## Grid2ip Delphilin in Rattus norvegicus

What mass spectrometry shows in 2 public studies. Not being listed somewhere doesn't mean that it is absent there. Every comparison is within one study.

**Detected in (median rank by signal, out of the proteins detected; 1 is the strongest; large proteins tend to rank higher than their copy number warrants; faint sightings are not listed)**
- cerebellum molecular layer — no. 880 of 5100 (1 study)
- cerebellar white matter — no. 2000 of 4900 (1 study)
- spinal cord — no. 4400 of 7100 (1 study)